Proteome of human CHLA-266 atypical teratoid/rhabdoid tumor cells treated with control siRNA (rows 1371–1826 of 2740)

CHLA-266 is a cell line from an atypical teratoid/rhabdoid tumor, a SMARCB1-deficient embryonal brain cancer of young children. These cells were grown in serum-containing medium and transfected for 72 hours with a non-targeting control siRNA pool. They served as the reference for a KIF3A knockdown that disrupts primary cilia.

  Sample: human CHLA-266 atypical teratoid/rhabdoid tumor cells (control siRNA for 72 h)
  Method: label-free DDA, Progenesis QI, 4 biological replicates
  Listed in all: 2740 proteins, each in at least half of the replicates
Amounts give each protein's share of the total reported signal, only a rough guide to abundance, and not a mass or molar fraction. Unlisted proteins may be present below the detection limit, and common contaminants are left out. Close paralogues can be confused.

| Symbol | Name | Abundance (ppm) |
| --- | --- | --- |
| UBA3 | NEDD8-activating enzyme E1 catalytic subunit | 49 |
| EIF3H | Eukaryotic translation initiation factor 3 subunit H | 49 |
| NPLOC4 | Nuclear protein localization protein 4 homolog | 48 |
| EIF2B4 | Translation initiation factor eIF2B subunit delta | 48 |
| DCTN1 | Dynactin subunit 1 | 48 |
| SYNJ2BP | Synaptojanin-2-binding protein | 48 |
| PDCD10 | Programmed cell death protein 10 | 48 |
| AAAS | Aladin | 48 |
| PDS5B | Sister chromatid cohesion protein PDS5 homolog B | 48 |
| SEC11A | Signal peptidase complex catalytic subunit SEC11A | 48 |
| UCK2 | Uridine-cytidine kinase 2 | 48 |
| MKI67 | Proliferation marker protein Ki-67 | 48 |
| MRPL17 | Large ribosomal subunit protein bL17m | 48 |
| NTPCR | Cancer-related nucleoside-triphosphatase | 48 |
| NXF1 | Nuclear RNA export factor 1 | 48 |
| MOB1B | MOB kinase activator 1B | 48 |
| NUTF2 | Nuclear transport factor 2 | 48 |
| MTHFD2 | Bifunctional methylenetetrahydrofolate dehydrogenase/cyclohydrolase, mitochondrial | 48 |
| ASMTL | Probable bifunctional dTTP/UTP pyrophosphatase/methyltransferase protein | 48 |
| PLAA | Phospholipase A-2-activating protein | 48 |
| SCRIB | Protein scribble homolog | 47 |
| SON | Protein SON | 47 |
| EIF4B | Eukaryotic translation initiation factor 4B | 47 |
| ALDH5A1 | Succinate-semialdehyde dehydrogenase, mitochondrial | 47 |
| DNAJC9 | DnaJ homolog subfamily C member 9 | 47 |
| WDR46 | WD repeat-containing protein 46 | 47 |
| GET4 | Golgi to ER traffic protein 4 homolog | 47 |
| GALK1 | Galactokinase | 47 |
| EXOSC6 | Exosome complex component MTR3 | 47 |
| GNL3 | Guanine nucleotide-binding protein-like 3 | 46 |
| HMGA2 | High mobility group protein HMGI-C | 46 |
| PRKAR1B | cAMP-dependent protein kinase type I-beta regulatory subunit | 46 |
| TMEM97 | Sigma intracellular receptor 2 | 46 |
| MRPS27 | Small ribosomal subunit protein mS27 | 46 |
| SLC25A1 | Tricarboxylate transport protein, mitochondrial | 46 |
| CSTF2 | Cleavage stimulation factor subunit 2 | 46 |
| CWC27 | Spliceosome-associated protein CWC27 homolog | 46 |
| F11R | Junctional adhesion molecule A | 46 |
| EBNA1BP2 | Probable rRNA-processing protein EBP2 | 46 |
| TBCD | Tubulin-specific chaperone D | 46 |
| AP3M1 | AP-3 complex subunit mu-1 | 46 |
| RALA | Ras-related protein Ral-A | 46 |
| HMOX2 | Heme oxygenase 2 | 45 |
| DDX46 | Probable ATP-dependent RNA helicase DDX46 | 45 |
| PEPD | Xaa-Pro dipeptidase | 45 |
| HECTD1 | E3 ubiquitin-protein ligase HECTD1 | 45 |
| SRSF2 | Serine/arginine-rich splicing factor 2 | 45 |
| PPP6C | Serine/threonine-protein phosphatase 6 catalytic subunit | 45 |
| PLEKHG3 | Pleckstrin homology domain-containing family G member 3 | 45 |
| SEPHS1 | Selenide, water dikinase 1 | 45 |
| RBM12 | RNA-binding protein 12 | 45 |
| ARL2 | ADP-ribosylation factor-like protein 2 | 44 |
| ELOC | Elongin-C | 44 |
| RAB5A | Ras-related protein Rab-5A | 44 |
| BSG | Basigin | 44 |
| CHLSN | Protein cholesin | 44 |
| POLD1 | DNA polymerase delta catalytic subunit | 44 |
| MRPS16 | Small ribosomal subunit protein bS16m | 44 |
| GALNT2 | Polypeptide N-acetylgalactosaminyltransferase 2 | 44 |
| DDX24 | ATP-dependent RNA helicase DDX24 | 44 |
| TOM1L2 | TOM1-like protein 2 | 44 |
| DHX36 | ATP-dependent DNA/RNA helicase DHX36 | 44 |
| CTTN | Src substrate cortactin | 43 |
| MRPL39 | Large ribosomal subunit protein mL39 | 43 |
| UTP18 | U3 small nucleolar RNA-associated protein 18 homolog | 43 |
| ATXN10 | Ataxin-10 | 43 |
| MEMO1 | Protein MEMO1 | 43 |
| RECQL | ATP-dependent DNA helicase Q1 | 43 |
| GAA | Lysosomal alpha-glucosidase | 43 |
| PM20D2 | Xaa-Arg dipeptidase | 43 |
| ENDOG | Endonuclease G, mitochondrial | 43 |
| NUP85 | Nuclear pore complex protein Nup85 | 42 |
| NOB1 | RNA-binding protein NOB1 | 42 |
| OSBPL9 | Oxysterol-binding protein-related protein 9 | 42 |
| PTBP2 | Polypyrimidine tract-binding protein 2 | 42 |
| EMD | Emerin | 42 |
| CRK | Adapter molecule crk | 42 |
| PSMG3 | Proteasome assembly chaperone 3 | 42 |
| DDRGK1 | DDRGK domain-containing protein 1 | 42 |
| TSFM | Elongation factor Ts, mitochondrial | 42 |
| NDUFA6 | NADH dehydrogenase [ubiquinone] 1 alpha subcomplex subunit 6 | 42 |
| KIF2A | Kinesin-like protein KIF2A | 42 |
| ELAC2 | Zinc phosphodiesterase ELAC protein 2 | 42 |
| MAK16 | Protein MAK16 homolog | 42 |
| NHLRC2 | NHL repeat-containing protein 2 | 42 |
| PPID | Peptidyl-prolyl cis-trans isomerase D | 41 |
| HINT3 | Adenosine 5'-monophosphoramidase HINT3 | 41 |
| TP53I3 | Quinone oxidoreductase PIG3 | 41 |
| NUP35 | Nucleoporin NUP35 | 41 |
| TIAL1 | Nucleolysin TIAR | 41 |
| GPC1 | Glypican-1 | 41 |
| GNL1 | Guanine nucleotide-binding protein-like 1 | 41 |
| COPS2 | COP9 signalosome complex subunit 2 | 41 |
| MARCKS | Myristoylated alanine-rich C-kinase substrate | 41 |
| PPME1 | Protein phosphatase methylesterase 1 | 41 |
| MRPS34 | Small ribosomal subunit protein mS34 | 40 |
| PITPNB | Phosphatidylinositol transfer protein beta isoform | 40 |
| MRPS23 | Small ribosomal subunit protein mS23 | 40 |
| BPNT1 | 3'(2'),5'-bisphosphate nucleotidase 1 | 40 |
| TFAM | Transcription factor A, mitochondrial | 40 |
| YLPM1 | YLP motif-containing protein 1 | 40 |
| TMED4 | Transmembrane emp24 domain-containing protein 4 | 40 |
| POGLUT3 | Protein O-glucosyltransferase 3 | 40 |
| ABI2 | Abl interactor 2 | 40 |
| CSNK2A2 | Casein kinase II subunit alpha' | 40 |
| TSN | Translin | 39 |
| DLGAP5 | Disks large-associated protein 5 | 39 |
| EXOSC2 | Exosome complex component RRP4 | 39 |
| MRPL15 | Large ribosomal subunit protein uL15m | 39 |
| GALNT3 | Polypeptide N-acetylgalactosaminyltransferase 3 | 39 |
| EMC2 | ER membrane protein complex subunit 2 | 39 |
| NDUFA9 | NADH dehydrogenase [ubiquinone] 1 alpha subcomplex subunit 9, mitochondrial | 39 |
| RMDN3 | Regulator of microtubule dynamics protein 3 | 39 |
| PNPO | Pyridoxine-5'-phosphate oxidase | 39 |
| VBP1 | Prefoldin subunit 3 | 39 |
| MRPL3 | Large ribosomal subunit protein uL3m | 39 |
| EPHA2 | Ephrin type-A receptor 2 | 39 |
| SPTLC1 | Serine palmitoyltransferase 1 | 39 |
| PRPF40A | Pre-mRNA-processing factor 40 homolog A | 39 |
| RPL29 | Large ribosomal subunit protein eL29 | 39 |
| LIG3 | DNA ligase 3 | 39 |
| DLG1 | Disks large homolog 1 | 38 |
| CELF1 | CUGBP Elav-like family member 1 | 38 |
| PLAT | Tissue-type plasminogen activator | 38 |
| FTL | Ferritin light chain | 38 |
| TSG101 | Tumor susceptibility gene 101 protein | 38 |
| RBM34 | RNA-binding protein 34 | 38 |
| TM9SF4 | Transmembrane 9 superfamily member 4 | 38 |
| LAMTOR2 | Ragulator complex protein LAMTOR2 | 38 |
| NUDC | Nuclear migration protein nudC | 38 |
| MCTS1 | Malignant T-cell-amplified sequence 1 | 38 |
| NRP1 | Neuropilin-1 | 38 |
| SRSF5 | Serine/arginine-rich splicing factor 5 | 37 |
| HMGCS1 | Hydroxymethylglutaryl-CoA synthase, cytoplasmic | 37 |
| GIT2 | ARF GTPase-activating protein GIT2 | 37 |
| PURA | Transcriptional activator protein Pur-alpha | 37 |
| SRP54 | Signal recognition particle subunit SRP54 | 37 |
| PSMB9 | Proteasome subunit beta type-9 | 37 |
| SHROOM3 | Protein Shroom3 | 37 |
| CLIC4 | Chloride intracellular channel protein 4 | 37 |
| PPP1R12A | Protein phosphatase 1 regulatory subunit 12A | 37 |
| NIP7 | 60S ribosome subunit biogenesis protein NIP7 homolog | 37 |
| XPO7 | Exportin-7 | 37 |
| SEH1L | Nucleoporin SEH1 | 37 |
| NDUFA11 | NADH dehydrogenase [ubiquinone] 1 alpha subcomplex subunit 11 | 36 |
| GNAQ | Guanine nucleotide-binding protein G(q) subunit alpha | 36 |
| HAT1 | Histone acetyltransferase type B catalytic subunit | 36 |
| MRPS17 | Small ribosomal subunit protein uS17m | 36 |
| HAGH | Hydroxyacylglutathione hydrolase, mitochondrial | 36 |
| HDAC2 | Histone deacetylase 2 | 36 |
| SRSF10 | Serine/arginine-rich splicing factor 10 | 36 |
| RRP15 | RRP15-like protein | 36 |
| ATP6AP1 | V-type proton ATPase subunit S1 | 36 |
| IPO9 | Importin-9 | 36 |
| PWP2 | Periodic tryptophan protein 2 homolog | 36 |
| MRPL28 | Large ribosomal subunit protein bL28m | 35 |
| SCAMP3 | Secretory carrier-associated membrane protein 3 | 35 |
| ACOT9 | Acyl-coenzyme A thioesterase 9, mitochondrial | 35 |
| UTP6 | U3 small nucleolar RNA-associated protein 6 homolog | 35 |
| PRKAR1A | cAMP-dependent protein kinase type I-alpha regulatory subunit | 35 |
| SKIC8 | Superkiller complex protein 8 | 35 |
| CEBPZ | CCAAT/enhancer-binding protein zeta | 35 |
| RASAL2 | Ras GTPase-activating protein nGAP | 35 |
| ATXN2L | Ataxin-2-like protein | 35 |
| DDAH2 | Putative hydrolase DDAH2 | 35 |
| KIF23 | Kinesin-like protein KIF23 | 35 |
| ATP6V1C1 | V-type proton ATPase subunit C 1 | 35 |
| MRPS7 | Small ribosomal subunit protein uS7m | 35 |
| RHOA | Transforming protein RhoA | 35 |
| KRT8 | Keratin, type II cytoskeletal 8 | 35 |
| SNRPB2 | U2 small nuclear ribonucleoprotein B'' | 35 |
| AFDN | Afadin | 35 |
| GEMIN5 | Gem-associated protein 5 | 35 |
| CPSF1 | Cleavage and polyadenylation specificity factor subunit 1 | 35 |
| FXR2 | RNA-binding protein FXR2 | 35 |
| PCYT1A | Choline-phosphate cytidylyltransferase A | 35 |
| SNX6 | Sorting nexin-6 | 35 |
| NOC4L | Nucleolar complex protein 4 homolog | 35 |
| MAP1LC3B | Microtubule-associated protein 1 light chain 3 beta | 34 |
| PTGES2 | Prostaglandin E synthase 2 | 34 |
| SMARCC2 | SWI/SNF complex subunit SMARCC2 | 34 |
| RPE | Ribulose-phosphate 3-epimerase | 34 |
| ADD1 | Alpha-adducin | 34 |
| MRPL23 | Large ribosomal subunit protein uL23m | 34 |
| RPL7L1 | Ribosomal protein uL30-like | 34 |
| GGH | Gamma-glutamyl hydrolase | 34 |
| LAMP2 | Lysosome-associated membrane glycoprotein 2 | 34 |
| PNP | Purine nucleoside phosphorylase | 34 |
| CUTA | Protein CutA | 34 |
| OPA1 | Dynamin-like GTPase OPA1, mitochondrial | 34 |
| RDH11 | Retinol dehydrogenase 11 | 34 |
| TMCO1 | Calcium load-activated calcium channel | 34 |
| CHORDC1 | Cysteine and histidine-rich domain-containing protein 1 | 34 |
| PMVK | Phosphomevalonate kinase | 34 |
| MRPL58 | Large ribosomal subunit protein mL62 | 33 |
| TAF9B | Transcription initiation factor TFIID subunit 9B | 33 |
| TEX10 | Testis-expressed protein 10 | 33 |
| PDCD4 | Programmed cell death protein 4 | 33 |
| GPX4 | Phospholipid hydroperoxide glutathione peroxidase GPX4 | 33 |
| MPP2 | MAGUK p55 subfamily member 2 | 33 |
| UBAP2L | Ubiquitin-associated protein 2-like | 33 |
| GRWD1 | Glutamate-rich WD repeat-containing protein 1 | 33 |
| GPS1 | COP9 signalosome complex subunit 1 | 33 |
| TNPO3 | Transportin-3 | 33 |
| MRPL4 | Large ribosomal subunit protein uL4m | 33 |
| ATAD1 | Outer mitochondrial transmembrane helix translocase | 33 |
| NIPSNAP3A | Protein NipSnap homolog 3A | 33 |
| VPS13C | Intermembrane lipid transfer protein VPS13C | 33 |
| HSD17B11 | Estradiol 17-beta-dehydrogenase 11 | 33 |
| THOP1 | Thimet oligopeptidase | 33 |
| IMP4 | U3 small nucleolar ribonucleoprotein protein IMP4 | 33 |
| ASRGL1 | Isoaspartyl peptidase/L-asparaginase | 32 |
| CNOT1 | CCR4-NOT transcription complex subunit 1 | 32 |
| PPAT | Amidophosphoribosyltransferase | 32 |
| MRPS18B | Small ribosomal subunit protein mS40 | 32 |
| STX7 | Syntaxin-7 | 32 |
| RTCA | RNA 3'-terminal phosphate cyclase | 32 |
| UTP15 | U3 small nucleolar RNA-associated protein 15 homolog | 32 |
| RAB31 | Ras-related protein Rab-31 | 32 |
| ADRM1 | Proteasomal ubiquitin receptor ADRM1 | 32 |
| GORASP2 | Golgi reassembly-stacking protein 2 | 32 |
| LSM12 | Protein LSM12 | 32 |
| RBM12B | RNA-binding protein 12B | 32 |
| PTRH2 | Peptidyl-tRNA hydrolase 2, mitochondrial | 32 |
| CTSA | Lysosomal protective protein | 32 |
| RRM2 | Ribonucleoside-diphosphate reductase subunit M2 | 32 |
| NOL9 | Polynucleotide 5'-hydroxyl-kinase NOL9 | 32 |
| PTPN11 | Tyrosine-protein phosphatase non-receptor type 11 | 32 |
| CTSV | Cathepsin L2 | 32 |
| NOVA1 | RNA-binding protein Nova-1 | 31 |
| MRPS31 | Small ribosomal subunit protein mS31 | 31 |
| RHEB | GTP-binding protein Rheb | 31 |
| HPRT1 | Hypoxanthine-guanine phosphoribosyltransferase | 31 |
| RRP1B | Ribosomal RNA processing protein 1 homolog B | 31 |
| PCCB | Propionyl-CoA carboxylase beta chain, mitochondrial | 31 |
| SEC61B | Protein transport protein Sec61 subunit beta | 31 |
| MAP1S | Microtubule-associated protein 1S | 31 |
| CNBP | CCHC-type zinc finger nucleic acid binding protein | 31 |
| ERGIC1 | Endoplasmic reticulum-Golgi intermediate compartment protein 1 | 31 |
| FNTA | Protein farnesyltransferase/geranylgeranyltransferase type-1 subunit alpha | 31 |
| FLII | Protein flightless-1 homolog | 31 |
| OCIAD1 | OCIA domain-containing protein 1 | 31 |
| PUS7 | Pseudouridylate synthase 7 homolog | 31 |
| DBT | Lipoamide acyltransferase component of branched-chain alpha-keto acid dehydrogenase complex, mitochondrial | 31 |
| ZCCHC3 | Zinc finger CCHC domain-containing protein 3 | 31 |
| CSNK1A1 | Casein kinase I isoform alpha | 31 |
| NUDCD2 | NudC domain-containing protein 2 | 30 |
| DDX10 | Probable ATP-dependent RNA helicase DDX10 | 30 |
| CTBP1 | C-terminal-binding protein 1 | 30 |
| CLPTM1 | Putative lipid scramblase CLPTM1 | 30 |
| MRPS9 | Small ribosomal subunit protein uS9m | 30 |
| WDR3 | WD repeat-containing protein 3 | 30 |
| PSMG1 | Proteasome assembly chaperone 1 | 30 |
| SUCLG1 | Succinate--CoA ligase [ADP/GDP-forming] subunit alpha, mitochondrial | 30 |
| PRPF31 | U4/U6 small nuclear ribonucleoprotein Prp31 | 30 |
| PRPSAP1 | Phosphoribosyl pyrophosphate synthase-associated protein 1 | 30 |
| NDUFS8 | NADH dehydrogenase [ubiquinone] iron-sulfur protein 8, mitochondrial | 30 |
| MYG1 | MYG1 exonuclease | 30 |
| CERS2 | Ceramide synthase 2 | 30 |
| MCMBP | Mini-chromosome maintenance complex-binding protein | 30 |
| SUPV3L1 | ATP-dependent RNA helicase SUPV3L1, mitochondrial | 30 |
| GATM | Glycine amidinotransferase, mitochondrial | 30 |
| DERL1 | Derlin-1 | 30 |
| MRPL13 | Large ribosomal subunit protein uL13m | 29 |
| OCLN | Occludin | 29 |
| ZPR1 | Zinc finger protein ZPR1 | 29 |
| PCMT1 | Protein-L-isoaspartate(D-aspartate) O-methyltransferase | 29 |
| AHCTF1 | Protein ELYS | 29 |
| ISOC2 | Isochorismatase domain-containing protein 2 | 29 |
| YWHAH | 14-3-3 protein eta | 29 |
| QTRT1 | Queuine tRNA-ribosyltransferase catalytic subunit 1 | 29 |
| P3H1 | Prolyl 3-hydroxylase 1 | 29 |
| VPS4A | Vacuolar protein sorting-associated protein 4A | 29 |
| TMEM33 | Transmembrane protein 33 | 29 |
| NELFA | Negative elongation factor A | 29 |
| LARS2 | Leucine--tRNA ligase, mitochondrial | 29 |
| CMAS | N-acylneuraminate cytidylyltransferase | 29 |
| FXN | Frataxin, mitochondrial | 29 |
| RPA3 | Replication protein A 14 kDa subunit | 29 |
| CARM1 | Histone-arginine methyltransferase CARM1 | 29 |
| NOL6 | Nucleolar protein 6 | 29 |
| WDR18 | WD repeat-containing protein 18 | 29 |
| TMX2 | Thioredoxin-related transmembrane protein 2 | 29 |
| HNRNPH2 | Heterogeneous nuclear ribonucleoprotein H2 | 29 |
| VASP | Vasodilator-stimulated phosphoprotein | 29 |
| ISYNA1 | Inositol-3-phosphate synthase 1 | 29 |
| MAP1B | Microtubule-associated protein 1B | 29 |
| ZNF185 | Zinc finger protein 185 | 29 |
| RNF2 | E3 ubiquitin-protein ligase RING2 | 28 |
| PBK | Lymphokine-activated killer T-cell-originated protein kinase | 28 |
| CHERP | Calcium homeostasis endoplasmic reticulum protein | 28 |
| ZNF638 | Zinc finger protein 638 | 28 |
| CAPRIN1 | Caprin-1 | 28 |
| EIF2B1 | Translation initiation factor eIF2B subunit alpha | 28 |
| EXOSC7 | Exosome complex component RRP42 | 28 |
| DSP | Desmoplakin | 28 |
| CUL3 | Cullin-3 | 28 |
| NECTIN2 | Nectin-2 | 28 |
| GIPC1 | PDZ domain-containing protein GIPC1 | 28 |
| MTA2 | Metastasis-associated protein MTA2 | 28 |
| RFC4 | Replication factor C subunit 4 | 28 |
| ARHGAP1 | Rho GTPase-activating protein 1 | 28 |
| SPINT1 | Kunitz-type protease inhibitor 1 | 28 |
| TFG | Protein TFG | 28 |
| STAM | Signal transducing adapter molecule 1 | 28 |
| DIMT1 | Dimethyladenosine transferase | 28 |
| COX6C | Cytochrome c oxidase subunit 6C | 28 |
| NCALD | Neurocalcin-delta | 28 |
| NCKAP1 | Nck-associated protein 1 | 28 |
| SGPL1 | Sphingosine-1-phosphate lyase 1 | 28 |
| GIGYF2 | GRB10-interacting GYF protein 2 | 28 |
| RRAGA | Ras-related GTP-binding protein A | 28 |
| METAP2 | Methionine aminopeptidase 2 | 28 |
| RAB8B | Ras-related protein Rab-8B | 28 |
| TECR | Very-long-chain enoyl-CoA reductase | 28 |
| DNMT1 | DNA (cytosine-5)-methyltransferase 1 | 28 |
| WASF2 | Actin-binding protein WASF2 | 28 |
| MYH14 | Myosin-14 | 27 |
| SUMO2 | Small ubiquitin-related modifier 2 | 27 |
| PIR | Pirin | 27 |
| UTP14A | U3 small nucleolar RNA-associated protein 14 homolog A | 27 |
| ANKRD17 | Ankyrin repeat domain-containing protein 17 | 27 |
| CD2AP | CD2-associated protein | 27 |
| PKN2 | Serine/threonine-protein kinase N2 | 27 |
| EXOC1 | Exocyst complex component 1 | 27 |
| RIPOR2 | Rho family-interacting cell polarization regulator 2 | 26 |
| ATP2B4 | Plasma membrane calcium-transporting ATPase 4 | 26 |
| EIF1 | Eukaryotic translation initiation factor 1 | 26 |
| PPAN | Suppressor of SWI4 1 homolog | 26 |
| DOHH | Deoxyhypusine hydroxylase | 26 |
| SMAP1 | Stromal membrane-associated protein 1 | 26 |
| MAPK14 | Mitogen-activated protein kinase 14 | 26 |
| SLC39A14 | Metal cation symporter ZIP14 | 26 |
| SULT1A1 | Sulfotransferase 1A1 | 26 |
| SPINT2 | Kunitz-type protease inhibitor 2 | 26 |
| SEPTIN6 | Septin-6 | 26 |
| PCCA | Propionyl-CoA carboxylase alpha chain, mitochondrial | 26 |
| RNASEH2A | Ribonuclease H2 subunit A | 26 |
| GBF1 | Golgi-specific brefeldin A-resistance guanine nucleotide exchange factor 1 | 26 |
| IMP3 | U3 small nucleolar ribonucleoprotein protein IMP3 | 26 |
| NUP58 | Nucleoporin p58/p45 | 26 |
| SPCS3 | Signal peptidase complex subunit 3 | 26 |
| ISG15 | Ubiquitin-like protein ISG15 | 26 |
| PLP2 | Proteolipid protein 2 | 26 |
| NUP62 | Nuclear pore glycoprotein p62 | 26 |
| PLRG1 | Pleiotropic regulator 1 | 26 |
| RO60 | RNA-binding protein RO60 | 26 |
| HS2ST1 | Heparan sulfate 2-O-sulfotransferase 1 | 26 |
| CASP6 | Caspase-6 | 26 |
| TPD52L2 | Tumor protein D54 | 26 |
| SCAMP2 | Secretory carrier-associated membrane protein 2 | 26 |
| DDX50 | ATP-dependent RNA helicase DDX50 | 26 |
| AP3S1 | AP-3 complex subunit sigma-1 | 26 |
| TPP1 | Tripeptidyl-peptidase 1 | 25 |
| FSCN1 | Fascin | 25 |
| ACBD3 | Golgi resident protein GCP60 | 25 |
| DBNL | Drebrin-like protein | 25 |
| SRPK2 | SRSF protein kinase 2 | 25 |
| PRP4K | Serine/threonine-protein kinase PRP4 homolog | 25 |
| GSK3A | Glycogen synthase kinase-3 alpha | 25 |
| PRKAA1 | 5'-AMP-activated protein kinase catalytic subunit alpha-1 | 25 |
| ZNF326 | DBIRD complex subunit ZNF326 | 25 |
| ACY1 | Aminoacylase-1 | 25 |
| MAP7 | Ensconsin | 25 |
| SHMT1 | Serine hydroxymethyltransferase, cytosolic | 25 |
| IMPA1 | Inositol monophosphatase 1 | 25 |
| NAA25 | N-alpha-acetyltransferase 25, NatB auxiliary subunit | 25 |
| MAPK1 | Mitogen-activated protein kinase 1 | 25 |
| POLR2C | DNA-directed RNA polymerase II subunit RPB3 | 24 |
| ACAD8 | Isobutyryl-CoA dehydrogenase, mitochondrial | 24 |
| SEC61A1 | Protein transport protein Sec61 subunit alpha isoform 1 | 24 |
| NUP214 | Nuclear pore complex protein Nup214 | 24 |
| GLYR1 | Cytokine-like nuclear factor N-PAC | 24 |
| PDZK1 | Na(+)/H(+) exchange regulatory cofactor NHE-RF3 | 24 |
| SMAD2 | Mothers against decapentaplegic homolog 2 | 24 |
| EXOSC9 | Exosome complex component RRP45 | 24 |
| DHX38 | Pre-mRNA-splicing factor ATP-dependent RNA helicase PRP16 | 24 |
| DCTPP1 | dCTP pyrophosphatase 1 | 24 |
| ZRANB2 | Zinc finger Ran-binding domain-containing protein 2 | 24 |
| TBCE | Tubulin-specific chaperone E | 24 |
| MMUT | Methylmalonyl-CoA mutase, mitochondrial | 24 |
| ABCF3 | ATP-binding cassette sub-family F member 3 | 24 |
| NOP14 | Nucleolar protein 14 | 24 |
| CRIP2 | Cysteine-rich protein 2 | 24 |
| SURF4 | Surfeit locus protein 4 | 24 |
| RAB5B | Ras-related protein Rab-5B | 24 |
| MINPP1 | Multiple inositol polyphosphate phosphatase 1 | 24 |
| FARP1 | FERM, ARHGEF and pleckstrin domain-containing protein 1 | 24 |
| OXSR1 | Serine/threonine-protein kinase OSR1 | 24 |
| BUD31 | Protein BUD31 homolog | 24 |
| TCOF1 | Treacle protein | 24 |
| OSBPL8 | Oxysterol-binding protein-related protein 8 | 24 |
| CNTNAP1 | Contactin-associated protein 1 | 24 |
| MPHOSPH8 | M-phase phosphoprotein 8 | 24 |
| MRPL12 | Large ribosomal subunit protein bL12m | 24 |
| MID1 | E3 ubiquitin-protein ligase Midline-1 | 24 |
| YKT6 | Synaptobrevin homolog YKT6 | 24 |
| MRPS35 | Small ribosomal subunit protein mS35 | 23 |
| GSN | Gelsolin | 23 |
| KHDRBS2 | KH domain-containing, RNA-binding, signal transduction-associated protein 2 | 23 |
| UNC119B | Protein unc-119 homolog B | 23 |
| SORD | Sorbitol dehydrogenase | 23 |
| ROCK2 | Rho-associated protein kinase 2 | 23 |
| CARS1 | Cysteine--tRNA ligase, cytoplasmic | 23 |
| IST1 | IST1 homolog | 23 |
| DBR1 | Lariat debranching enzyme | 23 |
| CPSF7 | Cleavage and polyadenylation specificity factor subunit 7 | 23 |
| CUL4B | Cullin-4B | 23 |
| CXADR | Coxsackievirus and adenovirus receptor | 23 |
| TIPRL | TIP41-like protein | 23 |
| EDC4 | Enhancer of mRNA-decapping protein 4 | 23 |
| THYN1 | Thymocyte nuclear protein 1 | 23 |
| SUCLG2 | Succinate--CoA ligase [GDP-forming] subunit beta, mitochondrial | 23 |
| ACTL6A | Actin-like protein 6A | 23 |
| EXOSC8 | Exosome complex component RRP43 | 23 |
| STAG2 | Cohesin subunit SA-2 | 23 |
| UBE3A | Ubiquitin-protein ligase E3A | 23 |
| STAU1 | Double-stranded RNA-binding protein Staufen homolog 1 | 23 |
| MAIP1 | m-AAA protease-interacting protein 1, mitochondrial | 23 |
| ILKAP | Integrin-linked kinase-associated serine/threonine phosphatase 2C | 23 |
| UTRN | Utrophin | 23 |
| HS1BP3 | HCLS1-binding protein 3 | 23 |
| MACROD1 | ADP-ribose glycohydrolase MACROD1 | 22 |
| TBC1D15 | TBC1 domain family member 15 | 22 |
| AGPAT1 | 1-acyl-sn-glycerol-3-phosphate acyltransferase alpha | 22 |
| HGFAC | Hepatocyte growth factor activator serine protease | 22 |
| MRPL49 | Large ribosomal subunit protein mL49 | 22 |
| PAIP1 | Polyadenylate-binding protein-interacting protein 1 | 22 |
| NOC2L | Nucleolar complex protein 2 homolog | 22 |
| MAB21L4 | Protein mab-21-like 4 | 22 |
| AGTRAP | Type-1 angiotensin II receptor-associated protein | 22 |
| PRMT3 | Protein arginine N-methyltransferase 3 | 22 |
| TOM1L1 | TOM1-like protein 1 | 22 |
| MTAP | S-methyl-5'-thioadenosine phosphorylase | 22 |
| RNF149 | E3 ubiquitin-protein ligase RNF149 | 22 |
| CAPG | Macrophage-capping protein | 22 |
| WDR43 | WD repeat-containing protein 43 | 22 |
| DDX54 | ATP-dependent RNA helicase DDX54 | 22 |
| MTX2 | Metaxin-2 | 22 |
| CIAO2B | Cytosolic iron-sulfur assembly component 2B | 22 |
| UFC1 | Ubiquitin-fold modifier-conjugating enzyme 1 | 22 |
| MAP2K2 | Dual specificity mitogen-activated protein kinase kinase 2 | 22 |
| CCDC6 | Coiled-coil domain-containing protein 6 | 22 |
| RBM17 | Splicing factor 45 | 22 |
| UXS1 | UDP-glucuronic acid decarboxylase 1 | 22 |
| ACAA1 | 3-ketoacyl-CoA thiolase, peroxisomal | 22 |
| SCG2 | Secretogranin-2 | 22 |
| CPSF3 | Cleavage and polyadenylation specificity factor subunit 3 | 21 |
| DIS3 | Exosome complex exonuclease RRP44 | 21 |
| NCS1 | Neuronal calcium sensor 1 | 21 |
| LUC7L2 | Putative RNA-binding protein Luc7-like 2 | 21 |
| SRSF11 | Serine/arginine-rich splicing factor 11 | 21 |
| LSM2 | U6 snRNA-associated Sm-like protein LSm2 | 21 |
| CTNNBL1 | Beta-catenin-like protein 1 | 21 |
| ERMP1 | Endoplasmic reticulum metallopeptidase 1 | 21 |
| MRPL9 | Large ribosomal subunit protein bL9m | 21 |